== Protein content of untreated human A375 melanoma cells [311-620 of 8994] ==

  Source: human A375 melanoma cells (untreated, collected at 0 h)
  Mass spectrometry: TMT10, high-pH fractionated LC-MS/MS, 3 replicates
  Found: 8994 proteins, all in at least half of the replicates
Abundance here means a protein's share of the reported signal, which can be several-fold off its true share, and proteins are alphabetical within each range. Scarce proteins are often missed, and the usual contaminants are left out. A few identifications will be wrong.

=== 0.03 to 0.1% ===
Symbol,Protein id,Name
ABCF1,Q8NE71,ATP-binding cassette sub-family F member 1
ABCF2,Q9UG63,ATP-binding cassette sub-family F member 2
ACACA,Q13085,Acetyl-CoA carboxylase 1
ACADVL,P49748,"Very long-chain specific acyl-CoA dehydrogenase, mitochondrial"
ACIN1,S4R3H4,Apoptotic chromatin condensation inducer 1
ACOT7,O00154,Cytosolic acyl coenzyme A thioester hydrolase
ACTC1/ACTG2/ACTA1/…,P68032,"Actin, alpha cardiac muscle 1"
ADRM1,Q16186,Proteasomal ubiquitin receptor ADRM1
AHCTF1,Q8WYP5,Protein ELYS
AHSA1,O95433,Activator of 90 kDa heat shock protein ATPase homolog 1
AIMP1,Q12904,Aminoacyl tRNA synthase complex-interacting multifunctional protein 1
AK2,P54819,"Adenylate kinase 2, mitochondrial"
AKR1B1,P15121,Aldo-keto reductase family 1 member B1
ALDH18A1,P54886,Delta-1-pyrroline-5-carboxylate synthase
ANPEP,P15144,Aminopeptidase N
ANXA6,P08133,Annexin A6
AP1B1,Q10567,AP-1 complex subunit beta-1
AP2A1,O95782,AP-2 complex subunit alpha-1
ARCN1,P48444,Coatomer subunit delta
ARHGEF2,Q92974,Rho guanine nucleotide exchange factor 2
ARPC1A,E9PF58,Actin related protein 2/3 complex subunit 1A
ARPC2,O15144,Actin-related protein 2/3 complex subunit 2
ASNS,P08243,Asparagine synthetase [glutamine-hydrolyzing]
ATAD3B,Q5T9A4,ATPase family AAA domain-containing protein 3B
ATP5F1B,P06576,"ATP synthase F(1) complex subunit beta, mitochondrial"
ATXN2L,Q8WWM7,Ataxin-2-like protein
BCCIP,Q9P287,BRCA2 and CDKN1A-interacting protein
BCLAF1,Q9NYF8,Bcl-2-associated transcription factor 1
BUB3,O43684,Mitotic checkpoint protein BUB3
BZW1,Q7L1Q6,eIF5-mimic protein 2
BZW2,Q9Y6E2,eIF5-mimic protein 1
C19orf53,Q9UNZ5,Leydig cell tumor 10 kDa protein homolog
CAPRIN1,Q14444,Caprin-1
CAPZB,P47756,F-actin-capping protein subunit beta
CARS1,P49589,"Cysteine--tRNA ligase, cytoplasmic"
CAST,P20810,Calpastatin
CCAR2,Q8N163,Cell cycle and apoptosis regulator protein 2
CD109,Q6YHK3,CD109 antigen
CD44,P16070,CD44 antigen
CEMIP2,Q9UHN6,Cell surface hyaluronidase CEMIP2
CENPF,P49454,Centromere protein F
CHORDC1,Q9UHD1,Cysteine and histidine-rich domain-containing protein 1
CKAP4,Q07065,Cytoskeleton-associated protein 4
CLIC1,O00299,Chloride intracellular channel protein 1
CLUH,O75153,Clustered mitochondria protein homolog
CNOT1,A5YKK6,CCR4-NOT transcription complex subunit 1
COPB1,P53618,Coatomer subunit beta
COPG1,Q9Y678,Coatomer subunit gamma-1
CORO1C,Q9ULV4,Coronin-1C
COTL1,Q14019,Coactosin-like protein
CS,O75390,"Citrate synthase, mitochondrial"
CSPG4,Q6UVK1,Chondroitin sulfate proteoglycan 4
CTNND1,O60716,Catenin delta-1
CTPS1,P17812,CTP synthase 1
CTTN,Q14247,Src substrate cortactin
DARS1,P14868,"Aspartate--tRNA ligase, cytoplasmic"
DCTN1,Q14203,Dynactin subunit 1
DDB1,Q16531,DNA damage-binding protein 1
DDX1,Q92499,ATP-dependent RNA helicase DDX1
DDX10,Q13206,Probable ATP-dependent RNA helicase DDX10
DDX18,Q9NVP1,ATP-dependent RNA helicase DDX18
DDX19A,Q9NUU7,ATP-dependent RNA helicase DDX19A
DDX24,Q9GZR7,ATP-dependent RNA helicase DDX24
DDX27,Q96GQ7,Probable ATP-dependent RNA helicase DDX27
DDX39B,Q13838,Spliceosome RNA helicase DDX39B
DHX30,Q7L2E3,ATP-dependent RNA helicase DHX30
DIS3,Q9Y2L1,Exosome complex exonuclease RRP44
DNAJC7,Q99615,DnaJ homolog subfamily C member 7
DNM1L,O00429,Dynamin-1-like protein
DNM2,P50570,Dynamin-2
DPYSL5,Q9BPU6,Dihydropyrimidinase-related protein 5
DSP,P15924,Desmoplakin
DSTN,P60981,Destrin
ECPAS,Q5VYK3,Proteasome adapter and scaffold protein ECM29
EEA1,Q15075,Early endosome antigen 1
EEF1D,P29692,Elongation factor 1-delta
EHD1,Q9H4M9,EH domain-containing protein 1
EHD4,Q9H223,EH domain-containing protein 4
EIF2A,Q9BY44,Eukaryotic translation initiation factor 2A
EIF2S2,P20042,Eukaryotic translation initiation factor 2 subunit 2
EIF2S3/EIF2S3B,P41091,Eukaryotic translation initiation factor 2 subunit 3
EIF3E,P60228,Eukaryotic translation initiation factor 3 subunit E
EIF3F,O00303,Eukaryotic translation initiation factor 3 subunit F
EIF3H,O15372,Eukaryotic translation initiation factor 3 subunit H
EIF3I,Q13347,Eukaryotic translation initiation factor 3 subunit I
EIF4G2,P78344,Eukaryotic translation initiation factor 4 gamma 2
EIF4H,Q15056,Eukaryotic translation initiation factor 4H
EIF5,P55010,Eukaryotic translation initiation factor 5
EIF5B,O60841,Eukaryotic translation initiation factor 5B
EPB41L2,O43491,Band 4.1-like protein 2
EPHA2,P29317,Ephrin type-A receptor 2
FABP5,Q01469,Fatty acid-binding protein 5
FBL,P22087,rRNA 2'-O-methyltransferase fibrillarin
FH,P07954,"Fumarate hydratase, mitochondrial"
FKBP10,Q96AY3,Peptidyl-prolyl cis-trans isomerase FKBP10
FTSJ3,Q8IY81,pre-rRNA 2'-O-ribose RNA methyltransferase FTSJ3
FUS,P35637,RNA-binding protein FUS
FXR1,P51114,RNA-binding protein FXR1
G3BP1,Q13283,Ras GTPase-activating protein-binding protein 1
G6PD,P11413,Glucose-6-phosphate 1-dehydrogenase
GDI2,P50395,Rab GDP dissociation inhibitor beta
GEMIN5,Q8TEQ6,Gem-associated protein 5
GLG1,Q92896,Golgi apparatus protein 1
GLUD1,P00367,"Glutamate dehydrogenase 1, mitochondrial"
GMPS,P49915,GMP synthase [glutamine-hydrolyzing]
GOLGB1,Q14789,Golgin subfamily B member 1
GOT2,P00505,"Aspartate aminotransferase, mitochondrial"
GSPT1,P15170,Eukaryotic peptide chain release factor GTP-binding subunit ERF3A
GSTO1,P78417,Glutathione S-transferase omega-1
GTF2I,P78347,General transcription factor II-I
GTF3C1,Q12789,General transcription factor 3C polypeptide 1
GTPBP4,Q9BZE4,GTP-binding protein 4
H1-10,Q92522,Histone H1.10
HADHA,P40939,"Trifunctional enzyme subunit alpha, mitochondrial"
HARS1,P12081,"Histidine--tRNA ligase, cytoplasmic"
HCFC1,P51610,Host cell factor 1
HINT1,P49773,Adenosine 5'-monophosphoramidase HINT1
HK1,P19367,Hexokinase-1
HK2,P52789,Hexokinase-2
HNRNPDL,O14979,Heterogeneous nuclear ribonucleoprotein D-like
HNRNPUL1,Q9BUJ2,Heterogeneous nuclear ribonucleoprotein U-like protein 1
HNRNPUL2,Q1KMD3,Heterogeneous nuclear ribonucleoprotein U-like protein 2
HSPA6/HSPA7,P17066,Heat shock 70 kDa protein 6
IARS1,P41252,"Isoleucine--tRNA ligase, cytoplasmic"
IFI16,Q16666,Gamma-interferon-inducible protein 16
IGF2BP1,Q9NZI8,Insulin-like growth factor 2 mRNA-binding protein 1
IGF2R,P11717,Cation-independent mannose-6-phosphate receptor
IMPDH2,H0Y4R1,Inosine-5'-monophosphate dehydrogenase
IPO7,O95373,Importin-7
ITPR3,Q14573,"Inositol 1,4,5-trisphosphate-gated calcium channel ITPR3"
LAMB1,P07942,Laminin subunit beta-1
LAMC1,P11047,Laminin subunit gamma-1
LARP1,Q6PKG0,La-related protein 1
LASP1,Q14847,LIM and SH3 domain protein 1
LIMA1,Q9UHB6,LIM domain and actin-binding protein 1
LMNB2,Q03252,Lamin-B2
LRRC59,Q96AG4,Leucine-rich repeat-containing protein 59
LYAR,Q9NX58,Cell growth-regulating nucleolar protein
MAPRE1,Q15691,Microtubule-associated protein RP/EB family member 1
MAT2A,P31153,S-adenosylmethionine synthase isoform type-2
MCM2,P49736,DNA replication licensing factor MCM2
MCM3,P25205,DNA replication licensing factor MCM3
MCM4,P33991,DNA replication licensing factor MCM4
MCM5,P33992,DNA replication licensing factor MCM5
MCM6,Q14566,DNA replication licensing factor MCM6
MCM7,P33993,DNA replication licensing factor MCM7
MDN1,Q9NU22,Midasin
METAP2,P50579,Methionine aminopeptidase 2
MRTO4,Q9UKD2,mRNA turnover protein 4 homolog
MSH2,P43246,DNA mismatch repair protein Msh2
MSH6,P52701,DNA mismatch repair protein Msh6
MT2A,P02795,Metallothionein-2
MTA2,O94776,Metastasis-associated protein MTA2
MTAP,Q13126,S-methyl-5'-thioadenosine phosphorylase
MTREX,P42285,Exosome RNA helicase MTR4
MYBBP1A,Q9BQG0,Myb-binding protein 1A
MYO1C,O00159,Unconventional myosin-Ic
NACA,Q13765,Nascent polypeptide-associated complex subunit alpha
NAT10,Q9H0A0,RNA cytidine acetyltransferase
NCAPD2,Q15021,Condensin complex subunit 1
NOL6,Q9H6R4,Nucleolar protein 6
NOP56,O00567,Nucleolar protein 56
NOP58,Q9Y2X3,Nucleolar protein 58
NPEPPS,P55786,Puromycin-sensitive aminopeptidase
NSUN2,Q08J23,RNA cytosine C(5)-methyltransferase NSUN2
NUP155,O75694,Nuclear pore complex protein Nup155
NUP205,Q92621,Nuclear pore complex protein Nup205
NUP214,P35658,Nuclear pore complex protein Nup214
NUP50,Q9UKX7,Nuclear pore complex protein Nup50
NUP93,Q8N1F7,Nuclear pore complex protein Nup93
OLA1,Q9NTK5,Obg-like ATPase 1
PARK7,Q99497,Parkinson disease protein 7
PCNA,P12004,Proliferating cell nuclear antigen
PDAP1,Q13442,28 kDa heat- and acid-stable phosphoprotein
PDIA4,P13667,Protein disulfide-isomerase A4
PDIA6,Q15084,Protein disulfide-isomerase A6
PDS5A,Q29RF7,Sister chromatid cohesion protein PDS5 homolog A
PFAS,O15067,Phosphoribosylformylglycinamidine synthase
PFDN2,Q9UHV9,Prefoldin subunit 2
PGD,P52209,"6-phosphogluconate dehydrogenase, decarboxylating"
PGM2,Q96G03,Phosphopentomutase
PLAA,Q9Y263,Phospholipase A-2-activating protein
PLIN2,Q99541,Perilipin-2
PNN,Q9H307,Pinin
PNPT1,Q8TCS8,"Polyribonucleotide nucleotidyltransferase 1, mitochondrial"
POLR2A,P24928,DNA-directed RNA polymerase II subunit RPB1
POLR2B,P30876,DNA-directed RNA polymerase II subunit RPB2
PPIB,P23284,Peptidyl-prolyl cis-trans isomerase B
PPM1G,O15355,Protein phosphatase 1G
PPP1R12A,O14974,Protein phosphatase 1 regulatory subunit 12A
PPP2R1A,P30153,Serine/threonine-protein phosphatase 2A 65 kDa regulatory subunit A alpha isoform
PRDX2,P32119,Peroxiredoxin-2
PRDX6,P30041,Peroxiredoxin-6
PRMT1,Q99873,Protein arginine N-methyltransferase 1
PRMT5,O14744,Protein arginine N-methyltransferase 5
PRPF19,Q9UMS4,Pre-mRNA-processing factor 19
PRPF6,O94906,Pre-mRNA-processing factor 6
PSAT1,Q9Y617,Phosphoserine aminotransferase
PSIP1,O75475,PC4 and SFRS1-interacting protein
PSMA1,P25786,Proteasome subunit alpha type-1
PSMA3,P25788,Proteasome subunit alpha type-3
PSMA4,P25789,Proteasome subunit alpha type-4
PSMC1,P62191,26S proteasome regulatory subunit 4
PSMC2,P35998,26S proteasome regulatory subunit 7
PSMD11,O00231,26S proteasome non-ATPase regulatory subunit 11
PSMD12,O00232,26S proteasome non-ATPase regulatory subunit 12
PUM3,Q15397,Pumilio homolog 3
QARS1,P47897,Glutamine--tRNA ligase
RAB1B,Q9H0U4,Ras-related protein Rab-1B
RAB2A,P61019,Ras-related protein Rab-2A
RAB7A,P51149,Ras-related protein Rab-7a
RALY,Q9UKM9,RNA-binding protein Raly
RAN,P62826,GTP-binding nuclear protein Ran
RANBP1,P43487,Ran-specific GTPase-activating protein
RANGAP1,P46060,Ran GTPase-activating protein 1
RBBP7,Q16576,Histone-binding protein RBBP7
RBM14,Q96PK6,RNA-binding protein 14
RBM17,Q96I25,Splicing factor 45
RBM28,Q9NW13,RNA-binding protein 28
RDX,P35241,Radixin
RECQL,P46063,ATP-dependent DNA helicase Q1
RIF1,Q5UIP0,Telomere-associated protein RIF1
RMDN2,Q96LZ7,Regulator of microtubule dynamics protein 2
RPA1,P27694,Replication protein A 70 kDa DNA-binding subunit
RPAP3,Q9H6T3,RNA polymerase II-associated protein 3
RPL10,P27635,Large ribosomal subunit protein uL16
RPL12,P30050,Large ribosomal subunit protein uL11
RPL13A,P40429,Large ribosomal subunit protein uL13
RPL18A,Q02543,Large ribosomal subunit protein eL20
RPL21,P46778,Large ribosomal subunit protein eL21
RPL23,P62829,Large ribosomal subunit protein uL14
RPL35A,P18077,Large ribosomal subunit protein eL33
RPL36AL,Q969Q0,Ribosomal protein eL42-like
RPL37,P61927,Large ribosomal subunit protein eL37
RPL5,P46777,Large ribosomal subunit protein uL18
RPL8,P62917,Large ribosomal subunit protein uL2
RPL9,P32969,Large ribosomal subunit protein uL6
RPS12,P25398,Small ribosomal subunit protein eS12
RPS15A,P62244,Small ribosomal subunit protein uS8
RPS16,P62249,Small ribosomal subunit protein uS9
RPS6KA3,P51812,Ribosomal protein S6 kinase alpha-3
RPS8,P62241,Small ribosomal subunit protein eS8
RRP9,O43818,U3 small nucleolar RNA-interacting protein 2
RRS1,Q15050,Ribosome biogenesis regulatory protein homolog
RUVBL1,Q9Y265,RuvB-like 1
RUVBL2,Q9Y230,RuvB-like 2
S100A4,P26447,Protein S100-A4
SAE1,Q9UBE0,SUMO-activating enzyme subunit 1
SAFB,Q15424,Scaffold attachment factor B1
SART3,Q15020,"Spliceosome associated factor 3, U4/U6 recycling protein"
SBDS,Q9Y3A5,Ribosome maturation protein SBDS
SCRN1,Q12765,Secernin-1
SEC31A,O94979,Protein transport protein Sec31A
SEPTIN7,Q16181,Septin-7
SERPINH1,P50454,Serpin H1
SET/SETSIP,Q01105,Protein SET
SF3A1,Q15459,Splicing factor 3A subunit 1
SH3BGRL3,Q9H299,SH3 domain-binding glutamic acid-rich-like protein 3
SHMT2,P34897,"Serine hydroxymethyltransferase, mitochondrial"
SLC25A3,Q00325,Solute carrier family 25 member 3
SLC3A2,P08195,Amino acid transporter heavy chain SLC3A2
SLK,Q9H2G2,STE20-like serine/threonine-protein kinase
SLTM,Q9NWH9,SAFB-like transcription modulator
SMARCA4,P51532,SWI/SNF-related matrix-associated actin-dependent regulator of chromatin subfamily A member 4
SMARCA5,O60264,SWI/SNF-related matrix-associated actin-dependent regulator of chromatin subfamily A member 5
SMC3,Q9UQE7,Structural maintenance of chromosomes protein 3
SMS,P52788,Spermine synthase
SNRPA,P09012,U1 small nuclear ribonucleoprotein A
SON,P18583,Protein SON
SPECC1,Q5M775,Cytospin-B
SRP72,O76094,Signal recognition particle subunit SRP72
SRPRA,P08240,Signal recognition particle receptor subunit alpha
SRSF3,P84103,Serine/arginine-rich splicing factor 3
SRSF6,Q13247,Serine/arginine-rich splicing factor 6
SSB,P05455,Lupus La protein
ST13/ST13P4/ST13P5,P50502,Hsc70-interacting protein
STAU1,O95793,Double-stranded RNA-binding protein Staufen homolog 1
SYNCRIP,O60506,Heterogeneous nuclear ribonucleoprotein Q
TBCA,O75347,Tubulin-specific chaperone A
THBS1,P07996,Thrombospondin-1
TIMM44,O43615,Mitochondrial import inner membrane translocase subunit TIM44
TIMP3,P35625,Metalloproteinase inhibitor 3
TMPO,P42166,"Lamina-associated polypeptide 2, isoform alpha"
TNC,P24821,Tenascin
TOMM70,O94826,Mitochondrial import receptor subunit TOM70
TOP2B,Q02880,DNA topoisomerase 2-beta
TPM4,P67936,Tropomyosin alpha-4 chain
TPP2,P29144,Tripeptidyl-peptidase 2
TSR1,Q2NL82,Pre-rRNA-processing protein TSR1 homolog
TUBB,P07437,Tubulin beta chain
TUFM,P49411,"Elongation factor Tu, mitochondrial"
TXLNA,P40222,Alpha-taxilin
TXN,P10599,Thioredoxin
TXNDC17,Q9BRA2,Thioredoxin domain-containing protein 17
TXNRD1,Q16881,"Thioredoxin reductase 1, cytoplasmic"
U2AF2,P26368,Splicing factor U2AF 65 kDa subunit
U2SURP,O15042,U2 snRNP-associated SURP motif-containing protein
UAP1,Q16222,UDP-N-acetylhexosamine pyrophosphorylase
UBA2,Q9UBT2,SUMO-activating enzyme subunit 2
UBAP2L,Q14157,Ubiquitin-associated protein 2-like
UBE2M,P61081,NEDD8-conjugating enzyme Ubc12
UBE2N/UBE2NL,P61088,Ubiquitin-conjugating enzyme E2 N
UBTF,P17480,Nucleolar transcription factor 1
UGP2,Q16851,UTP--glucose-1-phosphate uridylyltransferase
UPF1,Q92900,Regulator of nonsense transcripts 1
USP5,P45974,Ubiquitin carboxyl-terminal hydrolase 5
USP7,Q93009,Ubiquitin carboxyl-terminal hydrolase 7
UTP20,O75691,Small subunit processome component 20 homolog
VDAC2,P45880,Non-selective voltage-gated ion channel VDAC2
XRN2,Q9H0D6,5'-3' exoribonuclease 2